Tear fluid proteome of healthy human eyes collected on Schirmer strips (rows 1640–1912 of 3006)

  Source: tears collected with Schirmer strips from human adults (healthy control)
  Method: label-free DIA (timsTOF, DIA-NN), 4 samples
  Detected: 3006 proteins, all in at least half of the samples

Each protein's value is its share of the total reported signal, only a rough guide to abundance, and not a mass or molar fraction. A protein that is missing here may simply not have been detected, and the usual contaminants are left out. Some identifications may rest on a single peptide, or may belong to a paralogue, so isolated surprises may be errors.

1640. SMAD1; 27 ppm
1641. F3; 27 ppm
1642. NADSYN1; 27 ppm
1643. IAH1; 27 ppm
1644. DHX9; 27 ppm
1645. BANF1; 27 ppm
1646. COPE; 27 ppm
1647. FLII; 27 ppm
1648. NACA; 27 ppm
1649. SLC44A2; 27 ppm
1650. WASF2; 27 ppm
1651. HNRNPL; 27 ppm
1652. UBL5; 27 ppm
1653. ECM1; 27 ppm
1654. DHRS11; 26 ppm
1655. IGHV2-70; 26 ppm
1656. SF3B3; 26 ppm
1657. SEMA3E; 26 ppm
1658. PPM1A; 26 ppm
1659. GPHN; 26 ppm
1660. RAB5A; 26 ppm
1661. HK3; 26 ppm
1662. ACO2; 26 ppm
1663. ADIRF; 26 ppm
1664. PFKM; 26 ppm
1665. TINAGL1; 26 ppm
1666. PGLYRP1; 26 ppm, seen in 2 of 4
1667. SPR; 26 ppm
1668. MGP; 26 ppm
1669. TPPP; 26 ppm
1670. GSTA2; 26 ppm, seen in 3 of 4
1671. SYNCRIP; 26 ppm
1672. HNRNPF; 26 ppm
1673. ACSS2; 26 ppm
1674. LYPD3; 26 ppm
1675. GCN1; 26 ppm
1676. TARDBP; 26 ppm
1677. PLEC; 25 ppm
1678. CTSO; 25 ppm
1679. TOLLIP; 25 ppm
1680. ERP44; 25 ppm
1681. RABIF; 25 ppm
1682. BST1; 25 ppm
1683. CMBL; 25 ppm
1684. SAR1A; 25 ppm
1685. SOD2; 25 ppm
1686. PPP1R11; 25 ppm
1687. MYL1; 25 ppm
1688. KPNA6; 25 ppm
1689. DUSP3; 25 ppm
1690. MYO1D; 25 ppm
1691. SNX18; 25 ppm
1692. GLB1; 25 ppm
1693. MMP9; 25 ppm
1694. RPS17; 25 ppm
1695. RAB13; 25 ppm
1696. TMBIM1; 25 ppm
1697. GCLM; 25 ppm
1698. GUK1; 25 ppm
1699. LZTFL1; 25 ppm
1700. EIF3I; 25 ppm
1701. RPL32; 25 ppm
1702. CLIC2; 25 ppm
1703. MMP16; 25 ppm
1704. SNRPD2; 25 ppm
1705. TRADD; 25 ppm
1706. NUDCD2; 25 ppm
1707. HNRNPAB; 25 ppm
1708. ISG15; 25 ppm
1709. S100A14; 25 ppm
1710. DNAJA2; 25 ppm
1711. STXBP2; 25 ppm
1712. EIF3M; 25 ppm
1713. CAPN5; 25 ppm
1714. IFIT3; 25 ppm
1715. LACTB2; 25 ppm
1716. EGF; 25 ppm
1717. KRT18; 25 ppm
1718. UROD; 24 ppm
1719. METAP1; 24 ppm
1720. AP2A2; 24 ppm
1721. XPO7; 24 ppm
1722. COPS2; 24 ppm
1723. PPIL3; 24 ppm
1724. LRBA; 24 ppm
1725. SERBP1; 24 ppm
1726. HGD; 24 ppm
1727. IGLV3-27; 24 ppm
1728. PPP3R1; 24 ppm
1729. CPB2; 24 ppm
1730. MYCBP; 24 ppm
1731. SLC14A1; 24 ppm, seen in 3 of 4
1732. IGFBP6; 24 ppm
1733. GPRC5A; 24 ppm
1734. YBX1; 24 ppm
1735. SSB; 24 ppm
1736. IDUA; 24 ppm
1737. CKMT1A; 24 ppm, seen in 3 of 4
1738. FHL2; 24 ppm, seen in 3 of 4
1739. ADGRG1; 24 ppm
1740. SNX3; 24 ppm
1741. LRRFIP1; 24 ppm
1742. CHKB; 24 ppm
1743. RAB8A; 24 ppm
1744. RAB27A; 24 ppm
1745. BMP3; 24 ppm
1746. PCDH1; 24 ppm
1747. SERPINB13; 24 ppm
1748. FUBP1; 24 ppm
1749. CHST1; 24 ppm
1750. DYNLRB1; 24 ppm
1751. RBBP4; 24 ppm
1752. MOB1B; 24 ppm
1753. SDCBP2; 23 ppm
1754. C2CD6; 23 ppm
1755. TOM1L2; 23 ppm
1756. MYO1C; 23 ppm
1757. COPS3; 23 ppm
1758. TATDN1; 23 ppm
1759. ARL8A; 23 ppm
1760. FUT6; 23 ppm
1761. HDDC2; 23 ppm
1762. DCUN1D1; 23 ppm
1763. VPS4A; 23 ppm
1764. GMFG; 23 ppm, seen in 3 of 4
1765. IGHV1-24; 23 ppm
1766. WNK2; 23 ppm
1767. DDX6; 23 ppm
1768. PRMT1; 23 ppm
1769. DDOST; 23 ppm
1770. NOL3; 23 ppm
1771. AAMDC; 23 ppm
1772. RGPD8; 23 ppm
1773. IMPA2; 23 ppm
1774. NAPG; 23 ppm
1775. GSTK1; 23 ppm
1776. BCAP31; 23 ppm, seen in 3 of 4
1777. SCPEP1; 23 ppm
1778. WASL; 23 ppm
1779. GSKIP; 23 ppm
1780. PRPSAP1; 23 ppm
1781. PTPRJ; 23 ppm
1782. STXBP5; 23 ppm
1783. PCDHGC3; 23 ppm
1784. ZYX; 23 ppm
1785. HLA-C; 23 ppm
1786. RPS6KA1; 23 ppm
1787. ANXA6; 23 ppm
1788. GSPT2; 23 ppm
1789. ATP6V1F; 23 ppm
1790. CLTB; 23 ppm
1791. PADI1; 23 ppm
1792. CRISPLD1; 22 ppm
1793. GOT2; 22 ppm
1794. VASP; 22 ppm
1795. NAT1; 22 ppm
1796. TSPAN1; 22 ppm
1797. SMPD1; 22 ppm
1798. PLBD2; 22 ppm
1799. ETHE1; 22 ppm
1800. AP2B1; 22 ppm
1801. SLIT1; 22 ppm
1802. CBX3; 22 ppm
1803. FAM3C; 22 ppm
1804. SAA2; 22 ppm
1805. GNAI3; 22 ppm
1806. PIR; 22 ppm
1807. EIF2S2; 22 ppm
1808. S100A16; 22 ppm
1809. TMA7B; 22 ppm
1810. ADRM1; 22 ppm
1811. RBM8A; 22 ppm
1812. UBLCP1; 22 ppm
1813. LIN7C; 22 ppm
1814. TOR1A; 22 ppm
1815. SNRPGP15; 22 ppm
1816. FARSB; 22 ppm
1817. UCHL5; 22 ppm
1818. AIP; 22 ppm
1819. CLC; 22 ppm, seen in 3 of 4
1820. OTULIN; 22 ppm
1821. LIPA; 22 ppm
1822. IFI30; 22 ppm
1823. STK3; 22 ppm
1824. RNASE7; 22 ppm, seen in 3 of 4
1825. TMC5; 22 ppm
1826. ENPP3; 22 ppm
1827. TIPRL; 22 ppm
1828. PAXX; 22 ppm
1829. PFDN5; 22 ppm
1830. UBA3; 22 ppm
1831. BZW2; 22 ppm
1832. CLSTN1; 22 ppm
1833. TRAPPC3; 22 ppm
1834. MDK; 22 ppm
1835. NUDT2; 22 ppm
1836. IGHV3-20; 22 ppm
1837. TACC2; 22 ppm
1838. EEF1E1; 22 ppm
1839. CLUH; 22 ppm
1840. CRISP3; 22 ppm
1841. DAZAP1; 21 ppm
1842. ADAM15; 21 ppm
1843. STAT3; 21 ppm
1844. KIF13B; 21 ppm
1845. ATP5F1B; 21 ppm
1846. CHMP2B; 21 ppm
1847. SFPQ; 21 ppm
1848. FRS2; 21 ppm
1849. NPLOC4; 21 ppm
1850. RNASE1; 21 ppm
1851. NMRAL1; 21 ppm
1852. ARF5; 21 ppm
1853. CUL2; 21 ppm
1854. SLC12A2; 21 ppm
1855. BTBD10; 21 ppm
1856. FETUB; 21 ppm
1857. ATP6V1B1; 21 ppm
1858. CA8; 21 ppm
1859. NRDC; 21 ppm
1860. EIF1B; 21 ppm
1861. GOLM2; 21 ppm
1862. CNBP; 21 ppm
1863. LCMT1; 21 ppm
1864. SEC24A; 21 ppm
1865. TCN2; 21 ppm
1866. TTC9; 21 ppm
1867. CSNK2A1; 21 ppm
1868. HBA1; 21 ppm
1869. PTPRS; 21 ppm
1870. NPNT; 21 ppm
1871. SNX9; 21 ppm
1872. HAL; 21 ppm, seen in 3 of 4
1873. CRTAC1; 21 ppm
1874. IGKV1D-8; 21 ppm
1875. DCTN4; 21 ppm
1876. ERP29; 21 ppm
1877. SSR4; 21 ppm
1878. RAB5B; 21 ppm
1879. EIF1AX; 21 ppm
1880. RHEB; 21 ppm
1881. COL18A1; 21 ppm
1882. TNKS1BP1; 21 ppm
1883. GAK; 21 ppm
1884. STAT2; 21 ppm
1885. GLRX; 21 ppm
1886. AP1G2; 21 ppm
1887. DCPS; 21 ppm
1888. ADIPOQ; 21 ppm
1889. MAP2K3; 21 ppm
1890. ZNF98; 20 ppm, seen in 3 of 4
1891. FBXO22; 20 ppm
1892. B4GALT4; 20 ppm
1893. ADD1; 20 ppm
1894. IFI16; 20 ppm
1895. OPLAH; 20 ppm
1896. PCDHB18P; 20 ppm
1897. ARHGAP25; 20 ppm
1898. RIGI; 20 ppm
1899. MAP4; 20 ppm
1900. MAN2B1; 20 ppm
1901. INPP5D; 20 ppm
1902. GUSB; 20 ppm
1903. USP9X; 20 ppm
1904. H6PD; 20 ppm
1905. NCK1; 20 ppm
1906. TMC4; 20 ppm
1907. IGLV6-57; 20 ppm
1908. AIMP2; 20 ppm
1909. USP15; 20 ppm
1910. TRIM21; 20 ppm
1911. DRG2; 20 ppm
1912. SRP14; 20 ppm